**Proteins in laser-microdissected FFPE human pancreas tissue sections (1 to 206 of 4546)**

Regions of formalin-fixed, paraffin-embedded human pancreas were cut from 20 µm sections by laser microdissection, each about 800 cell equivalents in volume. They were digested and measured by data-independent acquisition mass spectrometry to test a workflow for very small clinical tissue inputs. The study's wider aim is to compare normal ducts, IPMN precursor lesions and ductal adenocarcinoma.

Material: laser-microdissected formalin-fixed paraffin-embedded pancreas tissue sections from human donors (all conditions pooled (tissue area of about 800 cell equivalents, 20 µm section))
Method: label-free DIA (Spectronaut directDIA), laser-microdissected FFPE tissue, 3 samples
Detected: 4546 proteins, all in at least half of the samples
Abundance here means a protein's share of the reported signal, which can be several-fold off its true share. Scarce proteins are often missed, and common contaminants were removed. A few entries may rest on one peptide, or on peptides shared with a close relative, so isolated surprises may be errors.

Gene,Protein id,Name,Amount (%),Seen in
H2BC11,P06899,Histone H2B type 1-J,2.5,3/3
CPA1,P15085,Carboxypeptidase A1,1.8,3/3
CPB1,P15086,Carboxypeptidase B,1.8,3/3
RPL27A,P46776,Large ribosomal subunit protein uL15,1.3,3/3
EEF1A1,P68104,Elongation factor 1-alpha 1,1.3,3/3
H3C1/H3-3A/H3C15,P68431,Histone H3.1,1.2,3/3
AMY2B,P19961,Alpha-amylase 2B,0.96,3/3
AMY2A,P04746,Pancreatic alpha-amylase,0.81,3/3
ALB,P02768,Albumin,0.7,3/3
ACTB/ACTG1,P60709,"Actin, cytoplasmic 1",0.69,3/3
CELA2B,P08218,Chymotrypsin-like elastase family member 2B,0.64,3/3
KRT8,P05787,"Keratin, type II cytoskeletal 8",0.53,3/3
PRSS2,P07478,Trypsin-2,0.48,3/3
CEL,P19835,Bile salt-activated lipase,0.44,3/3
KRT18,P05783,"Keratin, type I cytoskeletal 18",0.44,3/3
EEF2,P13639,Elongation factor 2,0.4,3/3
RPS16,P62249,Small ribosomal subunit protein uS9,0.4,3/3
PRDX1,Q06830,Peroxiredoxin-1,0.39,3/3
VIM,P08670,Vimentin,0.39,3/3
ATP5F1A,P25705,"ATP synthase F(1) complex subunit alpha, mitochondrial",0.39,3/3
RPS4X,P62701,"Small ribosomal subunit protein eS4, X isoform",0.34,3/3
GSTA1,P08263,Glutathione S-transferase A1,0.33,3/3
RPS13,P62277,Small ribosomal subunit protein uS15,0.33,3/3
TPM4,P67936,Tropomyosin alpha-4 chain,0.32,3/3
PDIA2,Q13087,Protein disulfide-isomerase A2,0.32,3/3
DDOST,P39656,Dolichyl-diphosphooligosaccharide--protein glycosyltransferase 48 kDa subunit,0.31,3/3
IDH2,P48735,"Isocitrate dehydrogenase [NADP], mitochondrial",0.3,3/3
EIF4A2,Q14240,Eukaryotic initiation factor 4A-II,0.29,3/3
TUBB4B,P68371,Tubulin beta-4B chain,0.29,3/3
EPHX1,P07099,Epoxide hydrolase 1,0.28,3/3
PEBP1,P30086,Phosphatidylethanolamine-binding protein 1,0.28,3/3
RPLP2,P05387,Large ribosomal subunit protein P2,0.28,3/3
RACK1,P63244,Small ribosomal subunit protein RACK1,0.26,3/3
LMNA,P02545,Prelamin-A/C,0.26,3/3
ALDH1A1,P00352,Aldehyde dehydrogenase 1A1,0.25,3/3
RPS9,P46781,Small ribosomal subunit protein uS4,0.24,3/3
RPSA,P08865,Small ribosomal subunit protein uS2,0.24,3/3
HSP90B1,P14625,Endoplasmin,0.24,3/3
MACROH2A1,O75367,Core histone macro-H2A.1,0.24,3/3
SND1,Q7KZF4,Staphylococcal nuclease domain-containing protein 1,0.23,3/3
RRBP1,Q9P2E9,Ribosome-binding protein 1,0.22,3/3
RPL24,P83731,Large ribosomal subunit protein eL24,0.22,3/3
RPL8,P62917,Large ribosomal subunit protein uL2,0.21,3/3
GATM,P50440,"Glycine amidinotransferase, mitochondrial",0.21,3/3
CPA2,P48052,Carboxypeptidase A2,0.2,3/3
RPS3,P23396,Small ribosomal subunit protein uS3,0.2,3/3
ANXA5,P08758,Annexin A5,0.2,3/3
HNRNPK,P61978,Heterogeneous nuclear ribonucleoprotein K,0.2,3/3
TUBA1B,P68363,Tubulin alpha-1B chain,0.19,3/3
RPL7,P18124,Large ribosomal subunit protein uL30,0.18,3/3
GCG,P01275,Pro-glucagon,0.18,3/3
SRM,P19623,Spermidine synthase,0.17,3/3
PRDX4,Q13162,Peroxiredoxin-4,0.17,3/3
PSMA1,P25786,Proteasome subunit alpha type-1,0.17,3/3
RPL35A,P18077,Large ribosomal subunit protein eL33,0.17,3/3
ENPP2,Q13822,Autotaxin,0.17,3/3
GDPD3,Q7L5L3,Lysophospholipase D GDPD3,0.17,3/3
RPS8,P62241,Small ribosomal subunit protein eS8,0.17,3/3
RPS2,P15880,Small ribosomal subunit protein uS5,0.16,3/3
PDIA3,P30101,Protein disulfide-isomerase A3,0.16,3/3
RPN2,P04844,Dolichyl-diphosphooligosaccharide--protein glycosyltransferase subunit 2,0.16,3/3
TUFM,P49411,"Elongation factor Tu, mitochondrial",0.16,3/3
HSPE1,P61604,"10 kDa heat shock protein, mitochondrial",0.16,3/3
PCBD1,P61457,Pterin-4-alpha-carbinolamine dehydratase,0.16,3/3
PPIA,P62937,Peptidyl-prolyl cis-trans isomerase A,0.15,3/3
H2AC11/H2AC18/H2AC12/…,P0C0S8,Histone H2A type 1,0.15,3/3
RPL23A,P62750,Large ribosomal subunit protein uL23,0.15,3/3
PGK1,P00558,Phosphoglycerate kinase 1,0.15,3/3
RPS29,P62273,Small ribosomal subunit protein uS14,0.14,3/3
GANAB,Q14697,Neutral alpha-glucosidase AB,0.14,3/3
H1-4,P10412,Histone H1.4,0.14,3/3
SSR1,P43307,Translocon-associated protein subunit alpha,0.14,3/3
TKT,P29401,Transketolase,0.14,3/3
DDAH1,O94760,"N(G),N(G)-dimethylarginine dimethylaminohydrolase 1",0.13,3/3
RPL13,P26373,Large ribosomal subunit protein eL13,0.13,3/3
P4HB,P07237,Protein disulfide-isomerase,0.13,3/3
H4C1,P62805,Histone H4,0.13,3/3
SYCN,Q0VAF6,Syncollin,0.13,3/3
TMEM97,Q5BJF2,Sigma intracellular receptor 2,0.13,3/3
HSPA5,P11021,Endoplasmic reticulum chaperone BiP,0.13,3/3
COL6A1,P12109,Collagen alpha-1(VI) chain,0.13,3/3
ALDH1L2,Q3SY69,Mitochondrial 10-formyltetrahydrofolate dehydrogenase,0.12,3/3
GGT3P/GGT1/GGT2P,A6NGU5,Putative glutathione hydrolase 3 proenzyme,0.12,3/3
DHX9,Q08211,ATP-dependent RNA helicase A,0.12,3/3
MOGS,Q13724,Mannosyl-oligosaccharide glucosidase,0.12,3/3
YWHAB,P31946,14-3-3 protein beta/alpha,0.12,3/3
TPI1,P60174,Triosephosphate isomerase,0.12,3/3
PRSS3,P35030,Trypsin-3,0.12,3/3
HSPA2,P54652,Heat shock-related 70 kDa protein 2,0.12,3/3
HSP90AB1,P08238,Heat shock protein HSP 90-beta,0.12,3/3
HNRNPC,P07910,Heterogeneous nuclear ribonucleoproteins C1/C2,0.12,3/3
GP2,P55259,Pancreatic secretory granule membrane major glycoprotein GP2,0.12,3/3
MYL6,P60660,Myosin light polypeptide 6,0.12,3/3
RPL26,P61254,Large ribosomal subunit protein uL24,0.11,3/3
HSD17B10,Q99714,3-hydroxyacyl-CoA dehydrogenase type-2,0.11,3/3
CTSD,P07339,Cathepsin D,0.11,3/3
PPIB,P23284,Peptidyl-prolyl cis-trans isomerase B,0.11,3/3
HADHB,P55084,"Trifunctional enzyme subunit beta, mitochondrial",0.11,3/3
TPP1,O14773,Tripeptidyl-peptidase 1,0.11,3/3
RPL10A,P62906,Large ribosomal subunit protein uL1,0.11,3/3
CPNE8,Q86YQ8,Copine-8,0.11,3/3
COPA,P53621,Coatomer subunit alpha,0.11,3/3
MT-CO2,P00403,Cytochrome c oxidase subunit 2,0.11,3/3
HDLBP,Q00341,Vigilin,0.11,3/3
ALDOA,P04075,Fructose-bisphosphate aldolase A,0.11,3/3
RPL15,P61313,Large ribosomal subunit protein eL15,0.11,3/3
PCK2,Q16822,"Phosphoenolpyruvate carboxykinase [GTP], mitochondrial",0.11,3/3
COL18A1,P39060,Collagen alpha-1(XVIII) chain,0.11,3/3
ANXA6,P08133,Annexin A6,0.11,3/3
SRSF6,Q13247,Serine/arginine-rich splicing factor 6,0.11,3/3
TARS1,P26639,"Threonine--tRNA ligase 1, cytoplasmic",0.1,3/3
RPL6,Q02878,Large ribosomal subunit protein eL6,0.1,3/3
PNLIP,P16233,Pancreatic triacylglycerol lipase,0.1,3/3
UQCRC1,P31930,"Cytochrome b-c1 complex subunit 1, mitochondrial",0.1,3/3
PRDX3,P30048,"Thioredoxin-dependent peroxide reductase, mitochondrial",0.1,3/3
VCL,P18206,Vinculin,0.1,3/3
CNDP2,Q96KP4,Cytosolic non-specific dipeptidase,0.1,3/3
RAB11B,Q15907,Ras-related protein Rab-11B,0.1,3/3
ACO1,P21399,Cytoplasmic aconitate hydratase,0.1,3/3
RPL19,P84098,Large ribosomal subunit protein eL19,0.1,3/3
RPL11,P62913,Large ribosomal subunit protein uL5,0.1,3/3
LDHA,P00338,L-lactate dehydrogenase A chain,0.1,3/3
RPL3,P39023,Large ribosomal subunit protein uL3,0.1,3/3
RPS25,P62851,Small ribosomal subunit protein eS25,0.099,3/3
RPS18,P62269,Small ribosomal subunit protein uS13,0.099,3/3
ACTA2/ACTG2,P62736,"Actin, aortic smooth muscle",0.099,3/3
RPL13A,P40429,Large ribosomal subunit protein uL13,0.098,3/3
RPL31,P62899,Large ribosomal subunit protein eL31,0.098,3/3
OPA1,O60313,"Dynamin-like GTPase OPA1, mitochondrial",0.096,3/3
PKM,P14618,Pyruvate kinase PKM,0.096,3/3
CTRB2,Q6GPI1,Chymotrypsinogen B2,0.095,3/3
NCL,P19338,Nucleolin,0.095,3/3
DPEP1,P16444,Dipeptidase 1,0.095,3/3
HNRNPA2B1,P22626,Heterogeneous nuclear ribonucleoproteins A2/B1,0.095,3/3
TMEM258,P61165,Dolichyl-diphosphooligosaccharide--protein glycosyltransferase subunit TMEM258,0.095,3/3
COL6A3,P12111,Collagen alpha-3(VI) chain,0.094,3/3
SLC25A5,P05141,ADP/ATP translocase 2,0.093,3/3
KRT7,P08729,"Keratin, type II cytoskeletal 7",0.092,3/3
HBD,P02042,Hemoglobin subunit delta,0.092,3/3
PNPLA6,Q8IY17,Patatin-like phospholipase domain-containing protein 6,0.091,3/3
RAC1,P63000,Ras-related C3 botulinum toxin substrate 1,0.091,3/3
LMAN2,Q12907,Vesicular integral-membrane protein VIP36,0.091,3/3
FARSB,Q9NSD9,Phenylalanine--tRNA ligase beta subunit,0.091,3/3
HSPD1,P10809,"60 kDa heat shock protein, mitochondrial",0.091,3/3
PSMA4,P25789,Proteasome subunit alpha type-4,0.091,3/3
ABAT,P80404,"4-aminobutyrate aminotransferase, mitochondrial",0.09,3/3
ANXA4,P09525,Annexin A4,0.09,3/3
UBB/UBC/RPS27A/…,P0CG47,Polyubiquitin-B,0.09,3/3
COPB2,P35606,Coatomer subunit beta',0.088,3/3
PHGDH,O43175,D-3-phosphoglycerate dehydrogenase,0.088,3/3
H2BC5/H2BC4/H2BC18/…,P58876,Histone H2B type 1-D,0.088,3/3
PRDX2,P32119,Peroxiredoxin-2,0.088,3/3
CTRL,P40313,Chymotrypsin-like protease CTRL-1,0.087,3/3
LDHB,P07195,L-lactate dehydrogenase B chain,0.086,3/3
GLUD1,P00367,"Glutamate dehydrogenase 1, mitochondrial",0.085,3/3
PRDX5,P30044,"Peroxiredoxin-5, mitochondrial",0.085,3/3
SPCS2,Q15005,Signal peptidase complex subunit 2,0.085,3/3
RPS15A,P62244,Small ribosomal subunit protein uS8,0.084,3/3
CLTC,Q00610,Clathrin heavy chain 1,0.083,3/3
CAPN1,P07384,Calpain-1 catalytic subunit,0.082,3/3
VPS35,Q96QK1,Vacuolar protein sorting-associated protein 35,0.082,3/3
CCT6A,P40227,T-complex protein 1 subunit zeta,0.082,3/3
GSTP1,P09211,Glutathione S-transferase P,0.081,3/3
MCM7,P33993,DNA replication licensing factor MCM7,0.081,3/3
SNRPB/SNRPN,P14678,Small nuclear ribonucleoprotein-associated proteins B and B',0.079,3/3
NID1,P14543,Nidogen-1,0.079,3/3
EEF1B2,P24534,Elongation factor 1-beta,0.079,3/3
SEC22B,O75396,Vesicle-trafficking protein SEC22b,0.079,3/3
GFPT1,Q06210,Glutamine--fructose-6-phosphate aminotransferase [isomerizing] 1,0.078,3/3
LAMP2,P13473,Lysosome-associated membrane glycoprotein 2,0.078,3/3
UBE2N,P61088,Ubiquitin-conjugating enzyme E2 N,0.078,3/3
GDI2,P50395,Rab GDP dissociation inhibitor beta,0.078,3/3
VTA1,Q9NP79,Vacuolar protein sorting-associated protein VTA1 homolog,0.078,3/3
SEC31A,O94979,Protein transport protein Sec31A,0.078,3/3
PRDX6,P30041,Peroxiredoxin-6,0.078,3/3
IQGAP1,P46940,Ras GTPase-activating-like protein IQGAP1,0.078,3/3
ACAA2,P42765,"3-ketoacyl-CoA thiolase, mitochondrial",0.077,3/3
ATP5F1B,P06576,"ATP synthase F(1) complex subunit beta, mitochondrial",0.077,3/3
HSPB1,P04792,Heat shock protein beta-1,0.076,3/3
RPS14,P62263,Small ribosomal subunit protein uS11,0.076,3/3
LRRC59,Q96AG4,Leucine-rich repeat-containing protein 59,0.075,3/3
H1-0,P07305,Histone H1.0,0.075,3/3
AKR1A1,P14550,Aldo-keto reductase family 1 member A1,0.074,3/3
CCDC144CP,Q8IYA2,Putative coiled-coil domain-containing protein 144C,0.073,2/3
RPL7A,P62424,Large ribosomal subunit protein eL8,0.073,3/3
CTRC,Q99895,Chymotrypsin-C,0.073,3/3
RPL18A,Q02543,Large ribosomal subunit protein eL20,0.073,3/3
SELENBP1,Q13228,Methanethiol oxidase,0.073,3/3
ENO1,P06733,Alpha-enolase,0.073,3/3
HARS1,P12081,"Histidine--tRNA ligase, cytoplasmic",0.072,3/3
YWHAE,P62258,14-3-3 protein epsilon,0.072,3/3
PGM1,P36871,Phosphoglucomutase-1,0.072,3/3
SORD,Q00796,Sorbitol dehydrogenase,0.072,3/3
RAN,P62826,GTP-binding nuclear protein Ran,0.071,3/3
EIF2S1,P05198,Eukaryotic translation initiation factor 2 subunit 1,0.071,3/3
RPS3A,P61247,Small ribosomal subunit protein eS1,0.07,3/3
HSP90AA1,P07900,Heat shock protein HSP 90-alpha,0.07,3/3
GLO1,Q04760,Lactoylglutathione lyase,0.07,3/3
LGALS3,P17931,Galectin-3,0.07,3/3
COL15A1,P39059,Collagen alpha-1(XV) chain,0.07,3/3
CBR1,P16152,Carbonyl reductase [NADPH] 1,0.07,3/3
TUBB2A,Q13885,Tubulin beta-2A chain,0.069,3/3
MACROD1,Q9BQ69,ADP-ribose glycohydrolase MACROD1,0.069,3/3
APRT,P07741,Adenine phosphoribosyltransferase,0.069,3/3
RPL4,P36578,Large ribosomal subunit protein uL4,0.069,3/3
RPL27,P61353,Large ribosomal subunit protein eL27,0.069,3/3

Acinar digestive enzymes rank near the top, including carboxypeptidases A1, A2 and B, pancreatic amylases, elastase 2B, trypsin-2 and bile salt-activated lipase, which suggests these captures are largely acinar parenchyma and not ductal epithelium. Albumin comes from plasma held in the tissue. Histones, ribosomal proteins and the simple-epithelial keratins 8 and 18 are also prominent.